## alpha-Terpineol

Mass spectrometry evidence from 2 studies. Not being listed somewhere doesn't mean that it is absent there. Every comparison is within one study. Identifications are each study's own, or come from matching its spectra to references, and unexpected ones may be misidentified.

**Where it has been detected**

- rhizome (Alpinia malaccensis)	1 study
- rhizome (Boesenbergia rotunda)	1 study
- rhizome (Curcuma aeruginosa)	1 study
- rhizome (Curcuma heyneana)	1 study
- rhizome (Curcuma petiolata)	1 study
- rhizome (Curcuma purpurascens)	1 study
- leaf (Oryza sativa)	1 study
- rhizome (Zingiber aromaticum)	1 study
- rhizome (Zingiber montanum)	1 study
- rhizome (Zingiber ottensii)	1 study
- rhizome (Zingiber zerumbet)	1 study